## Proteome of Saccharomyces cerevisiae with ssrA-tagged Hom3 and uninduced ClpXP protease (rows 1–532 of 3197)

In this strain the aspartate kinase Hom3 carries a C-terminal ssrA tag. Hom3 catalyses the first committed step toward threonine and methionine and is essential in minimal medium. The tag marks Hom3 for destruction by a bacterial ClpXP protease that is expressed only when doxycycline activates its Tet-On promoter. These cells were grown in synthetic defined glucose medium and collected without doxycycline, so ClpXP was not induced.

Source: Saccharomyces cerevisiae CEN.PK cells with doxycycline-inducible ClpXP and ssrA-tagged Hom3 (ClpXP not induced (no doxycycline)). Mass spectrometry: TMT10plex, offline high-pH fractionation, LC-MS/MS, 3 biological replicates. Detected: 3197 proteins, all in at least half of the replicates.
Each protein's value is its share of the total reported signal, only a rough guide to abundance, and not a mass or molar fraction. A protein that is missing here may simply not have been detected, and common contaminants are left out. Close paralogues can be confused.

| rank | gene | share (%) |
| --- | --- | --- |
| 1 | TEF1 | 1.6 |
| 2 | RPL3 | 0.78 |
| 3 | GDH1 | 0.77 |
| 4 | RPS4A | 0.76 |
| 5 | RPS3 | 0.75 |
| 6 | CDC19 | 0.71 |
| 7 | EFT1 | 0.71 |
| 8 | YEF3 | 0.63 |
| 9 | TPI1 | 0.57 |
| 10 | RPL16B | 0.53 |
| 11 | RPP0 | 0.51 |
| 12 | RPL35A | 0.46 |
| 13 | RPL1A | 0.44 |
| 14 | RPS11A | 0.43 |
| 15 | SAH1 | 0.43 |
| 16 | RPL20A | 0.43 |
| 17 | RPL11A | 0.41 |
| 18 | RPS5 | 0.4 |
| 19 | PGI1 | 0.4 |
| 20 | RPL18A | 0.39 |
| 21 | ADH1 | 0.39 |
| 22 | RPS16A | 0.39 |
| 23 | RPS20 | 0.38 |
| 24 | ACC1 | 0.38 |
| 25 | RPS25B | 0.37 |
| 26 | RPL10 | 0.37 |
| 27 | RPL13B | 0.36 |
| 28 | BFR1 | 0.36 |
| 29 | ASC1 | 0.35 |
| 30 | GND1 | 0.35 |
| 31 | RPL30 | 0.33 |
| 32 | RPS18A | 0.33 |
| 33 | GPM1 | 0.33 |
| 34 | PGK1 | 0.33 |
| 35 | URA2 | 0.32 |
| 36 | HYP2 | 0.31 |
| 37 | RPS15 | 0.31 |
| 38 | FAS2 | 0.31 |
| 39 | GUS1 | 0.3 |
| 40 | SCP160 | 0.29 |
| 41 | MET6 | 0.28 |
| 42 | TAL1 | 0.28 |
| 43 | ALA1 | 0.28 |
| 44 | FAS1 | 0.28 |
| 45 | RPL16A | 0.28 |
| 46 | TIF1 | 0.27 |
| 47 | CDC60 | 0.27 |
| 48 | RPS6A | 0.26 |
| 49 | RRP5 | 0.26 |
| 50 | NPT1 | 0.26 |
| 51 | SHM2 | 0.25 |
| 52 | TMA19 | 0.25 |
| 53 | GLN4 | 0.25 |
| 54 | MET17 | 0.25 |
| 55 | RPL32 | 0.25 |
| 56 | RPL12A | 0.24 |
| 57 | GCN1 | 0.24 |
| 58 | RPL34B | 0.24 |
| 59 | RPS24A | 0.24 |
| 60 | TKL1 | 0.23 |
| 61 | RPL2A | 0.23 |
| 62 | VMA1 | 0.23 |
| 63 | GRS1 | 0.23 |
| 64 | RPS13 | 0.23 |
| 65 | PFK1 | 0.23 |
| 66 | RPL28 | 0.23 |
| 67 | TEF4 | 0.23 |
| 68 | RPG1 | 0.23 |
| 69 | RPS23A | 0.23 |
| 70 | RPS19A | 0.22 |
| 71 | EGD2 | 0.22 |
| 72 | ERG20 | 0.22 |
| 73 | RPL27A | 0.22 |
| 74 | PET9 | 0.22 |
| 75 | HHF1 | 0.21 |
| 76 | RPS8A | 0.21 |
| 77 | OLA1 | 0.21 |
| 78 | GLT1 | 0.2 |
| 79 | GCD11 | 0.2 |
| 80 | RPL6A | 0.2 |
| 81 | ACS2 | 0.2 |
| 82 | TYS1 | 0.2 |
| 83 | RPL21A | 0.2 |
| 84 | HOM6 | 0.2 |
| 85 | VAS1 | 0.2 |
| 86 | SSE1 | 0.19 |
| 87 | PFK2 | 0.19 |
| 88 | RPL6B | 0.19 |
| 89 | YPT1 | 0.19 |
| 90 | NOP58 | 0.19 |
| 91 | RLI1 | 0.19 |
| 92 | GGC1 | 0.18 |
| 93 | NOG1 | 0.18 |
| 94 | SUP35 | 0.18 |
| 95 | ILS1 | 0.18 |
| 96 | KRS1 | 0.18 |
| 97 | PMA1 | 0.17 |
| 98 | YRA1 | 0.17 |
| 99 | HSP104 | 0.17 |
| 100 | NOC2 | 0.17 |
| 101 | THS1 | 0.17 |
| 102 | XRN1 | 0.17 |
| 103 | HXK2 | 0.17 |
| 104 | CPA2 | 0.16 |
| 105 | IPP1 | 0.16 |
| 106 | ZUO1 | 0.16 |
| 107 | RPL25 | 0.16 |
| 108 | PAB1 | 0.16 |
| 109 | MBF1 | 0.16 |
| 110 | RPL23A | 0.16 |
| 111 | RPL38 | 0.16 |
| 112 | SUB2 | 0.16 |
| 113 | RPS10B | 0.16 |
| 114 | RPA190 | 0.16 |
| 115 | STM1 | 0.15 |
| 116 | MET5 | 0.15 |
| 117 | SPF1 | 0.15 |
| 118 | YDR341C | 0.15 |
| 119 | RPS1B | 0.15 |
| 120 | RPS2 | 0.15 |
| 121 | LYS2 | 0.15 |
| 122 | HCR1 | 0.15 |
| 123 | STI1 | 0.15 |
| 124 | RPS27A | 0.15 |
| 125 | RPS1A | 0.15 |
| 126 | RPL37A | 0.15 |
| 127 | SUI2 | 0.15 |
| 128 | SQT1 | 0.14 |
| 129 | ALD6 | 0.14 |
| 130 | ADE4 | 0.14 |
| 131 | ARG1 | 0.14 |
| 132 | TRP5 | 0.14 |
| 133 | RPL5 | 0.14 |
| 134 | CDC39 | 0.14 |
| 135 | NAT1 | 0.14 |
| 136 | RPS17A | 0.14 |
| 137 | URA6 | 0.14 |
| 138 | NIP1 | 0.14 |
| 139 | COP1 | 0.14 |
| 140 | DAK1 | 0.14 |
| 141 | MDN1 | 0.13 |
| 142 | HIS4 | 0.13 |
| 143 | PRT1 | 0.13 |
| 144 | YMR226C | 0.13 |
| 145 | RPS28B | 0.13 |
| 146 | TIF4631 | 0.13 |
| 147 | SHB17 | 0.13 |
| 148 | YGR054W | 0.13 |
| 149 | CHO2 | 0.13 |
| 150 | RPS12 | 0.13 |
| 151 | ERG10 | 0.13 |
| 152 | SSH1 | 0.12 |
| 153 | HIS1 | 0.12 |
| 154 | RPS7A | 0.12 |
| 155 | LEU1 | 0.12 |
| 156 | YHM2 | 0.12 |
| 157 | GSP1 | 0.12 |
| 158 | RSN1 | 0.12 |
| 159 | VMA4 | 0.12 |
| 160 | UTP10 | 0.12 |
| 161 | TIM44 | 0.12 |
| 162 | ADE12 | 0.12 |
| 163 | PYP1 | 0.12 |
| 164 | RPL42A | 0.12 |
| 165 | UTP20 | 0.12 |
| 166 | NEW1 | 0.12 |
| 167 | SSB2 | 0.12 |
| 168 | ARO1 | 0.12 |
| 169 | NOP56 | 0.12 |
| 170 | TCP1 | 0.12 |
| 171 | RPL19A | 0.12 |
| 172 | GSH2 | 0.12 |
| 173 | DPS1 | 0.12 |
| 174 | NSR1 | 0.11 |
| 175 | ABF2 | 0.11 |
| 176 | MET10 | 0.11 |
| 177 | SPT6 | 0.11 |
| 178 | YCF1 | 0.11 |
| 179 | GAS3 | 0.11 |
| 180 | CBF5 | 0.11 |
| 181 | CTR9 | 0.11 |
| 182 | RPN2 | 0.11 |
| 183 | POL5 | 0.11 |
| 184 | SES1 | 0.11 |
| 185 | NOP9 | 0.11 |
| 186 | NOP4 | 0.11 |
| 187 | YPL225W | 0.11 |
| 188 | ECM33 | 0.11 |
| 189 | HTS1 | 0.11 |
| 190 | RPS29A | 0.11 |
| 191 | RPL37B | 0.11 |
| 192 | DLD3 | 0.11 |
| 193 | LYS12 | 0.11 |
| 194 | ERG13 | 0.11 |
| 195 | HOM2 | 0.11 |
| 196 | INO1 | 0.11 |
| 197 | SSB1 | 0.1 |
| 198 | WRS1 | 0.1 |
| 199 | SCL1 | 0.1 |
| 200 | HYR1 | 0.1 |
| 201 | ATP1 | 0.1 |
| 202 | NOP13 | 0.1 |
| 203 | DIP2 | 0.1 |
| 204 | NUP188 | 0.1 |
| 205 | SUP45 | 0.1 |
| 206 | ARG5,6 | 0.1 |
| 207 | FUN12 | 0.1 |
| 208 | PDC1 | 0.1 |
| 209 | SEC21 | 0.1 |
| 210 | ENO2 | 0.099 |
| 211 | SSM4 | 0.099 |
| 212 | RPA135 | 0.099 |
| 213 | FKS1 | 0.098 |
| 214 | VPH1 | 0.098 |
| 215 | ARO4 | 0.098 |
| 216 | RPN7 | 0.098 |
| 217 | SHM1 | 0.097 |
| 218 | NOP14 | 0.097 |
| 219 | ILV5 | 0.097 |
| 220 | CPR6 | 0.095 |
| 221 | ZWF1 | 0.095 |
| 222 | DED1 | 0.094 |
| 223 | KAR2 | 0.094 |
| 224 | HSP78 | 0.093 |
| 225 | ADE17 | 0.092 |
| 226 | TRR1 | 0.092 |
| 227 | RTN1 | 0.091 |
| 228 | RPS29B | 0.09 |
| 229 | GAS1 | 0.09 |
| 230 | SLA1 | 0.09 |
| 231 | EMG1 | 0.09 |
| 232 | YMR027W | 0.09 |
| 233 | URB1 | 0.089 |
| 234 | AHP1 | 0.089 |
| 235 | STE24 | 0.089 |
| 236 | YDJ1 | 0.089 |
| 237 | OYE2 | 0.088 |
| 238 | HAS1 | 0.087 |
| 239 | CAM1 | 0.087 |
| 240 | PIM1 | 0.087 |
| 241 | YIP3 | 0.087 |
| 242 | MYO2 | 0.087 |
| 243 | TPD3 | 0.086 |
| 244 | MET22 | 0.086 |
| 245 | RPO21 | 0.085 |
| 246 | MAE1 | 0.085 |
| 247 | HSP60 | 0.085 |
| 248 | GPP1 | 0.085 |
| 249 | PPT1 | 0.085 |
| 250 | MTR4 | 0.084 |
| 251 | LPD1 | 0.084 |
| 252 | HXT3 | 0.084 |
| 253 | EGD1 | 0.083 |
| 254 | SEC63 | 0.083 |
| 255 | NOP1 | 0.082 |
| 256 | GLR1 | 0.082 |
| 257 | VPS1 | 0.082 |
| 258 | PDA1 | 0.081 |
| 259 | IDH2 | 0.081 |
| 260 | SPB1 | 0.081 |
| 261 | RPB2 | 0.081 |
| 262 | SEC27 | 0.08 |
| 263 | IDP1 | 0.08 |
| 264 | YNL247W | 0.08 |
| 265 | HRI1 | 0.08 |
| 266 | SSC1 | 0.08 |
| 267 | PRE8 | 0.08 |
| 268 | ADE3 | 0.08 |
| 269 | RPN5 | 0.079 |
| 270 | MIR1 | 0.079 |
| 271 | SEC61 | 0.079 |
| 272 | VIP1 | 0.079 |
| 273 | SPT5 | 0.079 |
| 274 | RRP9 | 0.078 |
| 275 | MNN9 | 0.078 |
| 276 | TUP1 | 0.078 |
| 277 | SSS1 | 0.078 |
| 278 | HHT1 | 0.078 |
| 279 | SSZ1 | 0.077 |
| 280 | PRE10 | 0.077 |
| 281 | GLN1 | 0.077 |
| 282 | PMT2 | 0.077 |
| 283 | TRM1 | 0.077 |
| 284 | VTC4 | 0.076 |
| 285 | ADE13 | 0.076 |
| 286 | SPT16 | 0.076 |
| 287 | GCD7 | 0.076 |
| 288 | PRE5 | 0.075 |
| 289 | TRA1 | 0.075 |
| 290 | ILV3 | 0.075 |
| 291 | SEC18 | 0.075 |
| 292 | RPS7B | 0.075 |
| 293 | ODC2 | 0.075 |
| 294 | SUI3 | 0.075 |
| 295 | CCT4 | 0.074 |
| 296 | TIF4632 | 0.074 |
| 297 | SHE10 | 0.074 |
| 298 | STT3 | 0.073 |
| 299 | SEC4 | 0.073 |
| 300 | NOG2 | 0.073 |
| 301 | VMA13 | 0.072 |
| 302 | ADE8 | 0.072 |
| 303 | CCT3 | 0.072 |
| 304 | CHC1 | 0.072 |
| 305 | ERO1 | 0.072 |
| 306 | TIF5 | 0.071 |
| 307 | HTB2 | 0.071 |
| 308 | UBA1 | 0.071 |
| 309 | RPL26B | 0.071 |
| 310 | RPT2 | 0.07 |
| 311 | TOM1 | 0.07 |
| 312 | TRP3 | 0.07 |
| 313 | BNA6 | 0.07 |
| 314 | THR4 | 0.07 |
| 315 | YBT1 | 0.07 |
| 316 | YTA12 | 0.07 |
| 317 | POB3 | 0.069 |
| 318 | RPL43A | 0.069 |
| 319 | NDE1 | 0.069 |
| 320 | MDM20 | 0.069 |
| 321 | RCK2 | 0.069 |
| 322 | NIC96 | 0.069 |
| 323 | SEC26 | 0.069 |
| 324 | CYS4 | 0.069 |
| 325 | CIC1 | 0.069 |
| 326 | PMR1 | 0.069 |
| 327 | GCV2 | 0.069 |
| 328 | MSS116 | 0.069 |
| 329 | SRM1 | 0.068 |
| 330 | HGH1 | 0.068 |
| 331 | RPT6 | 0.068 |
| 332 | ATP20 | 0.068 |
| 333 | CTP1 | 0.068 |
| 334 | CDC12 | 0.068 |
| 335 | NOP12 | 0.068 |
| 336 | ELP2 | 0.068 |
| 337 | RPS14A | 0.067 |
| 338 | FBA1 | 0.067 |
| 339 | PUF6 | 0.067 |
| 340 | ERG9 | 0.066 |
| 341 | MAK5 | 0.066 |
| 342 | SAC6 | 0.066 |
| 343 | ARG8 | 0.066 |
| 344 | UTP4 | 0.065 |
| 345 | CKA2 | 0.065 |
| 346 | APL3 | 0.065 |
| 347 | CRM1 | 0.065 |
| 348 | ENP1 | 0.065 |
| 349 | AAT2 | 0.065 |
| 350 | ADE57 | 0.065 |
| 351 | RNR1 | 0.065 |
| 352 | LSP1 | 0.064 |
| 353 | MCK1 | 0.064 |
| 354 | URA3 | 0.064 |
| 355 | HIS6 | 0.063 |
| 356 | PRP43 | 0.063 |
| 357 | DTD1 | 0.063 |
| 358 | MET3 | 0.063 |
| 359 | RFA1 | 0.063 |
| 360 | ADO1 | 0.063 |
| 361 | CYC1 | 0.062 |
| 362 | UTP6 | 0.062 |
| 363 | MIS1 | 0.062 |
| 364 | HEK2 | 0.062 |
| 365 | DBP9 | 0.062 |
| 366 | YLR179C | 0.062 |
| 367 | PCT1 | 0.062 |
| 368 | RNA1 | 0.061 |
| 369 | NHP6A | 0.061 |
| 370 | PAT1 | 0.061 |
| 371 | DBP10 | 0.061 |
| 372 | STH1 | 0.061 |
| 373 | CCT2 | 0.061 |
| 374 | FAA1 | 0.061 |
| 375 | YHB1 | 0.061 |
| 376 | SLC1 | 0.06 |
| 377 | THO1 | 0.06 |
| 378 | CLU1 | 0.06 |
| 379 | NPC2 | 0.06 |
| 380 | MON2 | 0.06 |
| 381 | RRP12 | 0.059 |
| 382 | ADH3 | 0.059 |
| 383 | LCB4 | 0.059 |
| 384 | SEC7 | 0.059 |
| 385 | HEM13 | 0.059 |
| 386 | PIL1 | 0.059 |
| 387 | RDI1 | 0.059 |
| 388 | GVP36 | 0.059 |
| 389 | VPS5 | 0.059 |
| 390 | SIS1 | 0.059 |
| 391 | GLO3 | 0.059 |
| 392 | PAN6 | 0.059 |
| 393 | CHD1 | 0.059 |
| 394 | REB1 | 0.059 |
| 395 | SLA2 | 0.059 |
| 396 | NUP2 | 0.059 |
| 397 | PRS3 | 0.059 |
| 398 | MRP51 | 0.059 |
| 399 | YOP1 | 0.058 |
| 400 | PRS1 | 0.058 |
| 401 | RPA49 | 0.058 |
| 402 | RRP8 | 0.058 |
| 403 | SBP1 | 0.057 |
| 404 | MAP1 | 0.057 |
| 405 | PUS1 | 0.057 |
| 406 | DBP3 | 0.057 |
| 407 | SEC24 | 0.056 |
| 408 | RPA43 | 0.056 |
| 409 | RLP7 | 0.056 |
| 410 | GFA1 | 0.056 |
| 411 | FCF2 | 0.056 |
| 412 | GIS2 | 0.056 |
| 413 | MMF1 | 0.056 |
| 414 | ATP17 | 0.055 |
| 415 | STR3 | 0.055 |
| 416 | SMC3 | 0.055 |
| 417 | ARE2 | 0.055 |
| 418 | MPP10 | 0.055 |
| 419 | STO1 | 0.055 |
| 420 | BMS1 | 0.055 |
| 421 | CAJ1 | 0.055 |
| 422 | ISD11 | 0.055 |
| 423 | MRT4 | 0.055 |
| 424 | YER156C | 0.054 |
| 425 | RQC2 | 0.054 |
| 426 | SUC2 | 0.054 |
| 427 | NAM9 | 0.054 |
| 428 | DED81 | 0.054 |
| 429 | MRPL10 | 0.054 |
| 430 | ARG4 | 0.054 |
| 431 | ARC1 | 0.053 |
| 432 | SEC53 | 0.053 |
| 433 | RPN3 | 0.053 |
| 434 | DBP2 | 0.053 |
| 435 | SGD1 | 0.053 |
| 436 | MET16 | 0.053 |
| 437 | MNN2 | 0.053 |
| 438 | MRPL24 | 0.053 |
| 439 | TIM21 | 0.053 |
| 440 | RPN6 | 0.052 |
| 441 | MKT1 | 0.052 |
| 442 | RTT10 | 0.052 |
| 443 | HXT4 | 0.052 |
| 444 | NUG1 | 0.052 |
| 445 | PET10 | 0.052 |
| 446 | NUM1 | 0.052 |
| 447 | AIM29 | 0.051 |
| 448 | LYS1 | 0.051 |
| 449 | EFB1 | 0.051 |
| 450 | NCL1 | 0.051 |
| 451 | ATP4 | 0.051 |
| 452 | MET14 | 0.051 |
| 453 | TIF3 | 0.05 |
| 454 | ROK1 | 0.05 |
| 455 | TFG2 | 0.05 |
| 456 | LSM12 | 0.05 |
| 457 | ISW1 | 0.05 |
| 458 | AAC3 | 0.05 |
| 459 | KRE2 | 0.05 |
| 460 | ECM16 | 0.05 |
| 461 | URA7 | 0.05 |
| 462 | RRP3 | 0.05 |
| 463 | TOP2 | 0.05 |
| 464 | HOM3 | 0.05 |
| 465 | CBP6 | 0.05 |
| 466 | ARG7 | 0.049 |
| 467 | RCL1 | 0.049 |
| 468 | CPR7 | 0.049 |
| 469 | FLC2 | 0.049 |
| 470 | PYC2 | 0.049 |
| 471 | ERG3 | 0.049 |
| 472 | GIN4 | 0.049 |
| 473 | GET1 | 0.049 |
| 474 | PRB1 | 0.049 |
| 475 | VMA10 | 0.049 |
| 476 | NAB2 | 0.049 |
| 477 | CKA1 | 0.049 |
| 478 | DPM1 | 0.049 |
| 479 | URA1 | 0.049 |
| 480 | NUP133 | 0.049 |
| 481 | UTP22 | 0.049 |
| 482 | SEY1 | 0.048 |
| 483 | PRO2 | 0.048 |
| 484 | TRL1 | 0.048 |
| 485 | THO2 | 0.048 |
| 486 | MLP2 | 0.048 |
| 487 | PRE7 | 0.048 |
| 488 | GET3 | 0.047 |
| 489 | CPS1 | 0.047 |
| 490 | EMC2 | 0.047 |
| 491 | WBP1 | 0.047 |
| 492 | OLE1 | 0.047 |
| 493 | APL2 | 0.047 |
| 494 | YGR266W | 0.047 |
| 495 | VSB1 | 0.047 |
| 496 | TIF11 | 0.047 |
| 497 | MNN10 | 0.047 |
| 498 | NOP7 | 0.047 |
| 499 | ZPR1 | 0.047 |
| 500 | ECM29 | 0.047 |
| 501 | RPL24B | 0.047 |
| 502 | ALG5 | 0.047 |
| 503 | ERG26 | 0.047 |
| 504 | ASF1 | 0.047 |
| 505 | PUS7 | 0.046 |
| 506 | CCT5 | 0.046 |
| 507 | SBH2 | 0.046 |
| 508 | URA4 | 0.046 |
| 509 | PCM1 | 0.046 |
| 510 | ASN1 | 0.046 |
| 511 | HMG1 | 0.046 |
| 512 | HSC82 | 0.046 |
| 513 | ALB1 | 0.046 |
| 514 | PBR1 | 0.046 |
| 515 | LYS20 | 0.046 |
| 516 | GCV1 | 0.045 |
| 517 | SDO1 | 0.045 |
| 518 | PMC1 | 0.045 |
| 519 | RPC82 | 0.045 |
| 520 | NET1 | 0.045 |
| 521 | COY1 | 0.045 |
| 522 | ACO1 | 0.045 |
| 523 | EFG1 | 0.045 |
| 524 | AMD1 | 0.045 |
| 525 | ZEO1 | 0.044 |
| 526 | RPL29 | 0.044 |
| 527 | GSF2 | 0.044 |
| 528 | RPL4A | 0.044 |
| 529 | BDF1 | 0.044 |
| 530 | FAA3 | 0.044 |
| 531 | MDM38 | 0.044 |
| 532 | BFR2 | 0.044 |

Ribosomal proteins, elongation factors and glycolytic enzymes dominate the top of the list, as expected for growing yeast. NADP-glutamate dehydrogenase GDH1, which assimilates ammonium, also ranks high, which fits growth on ammonium as the sole nitrogen source.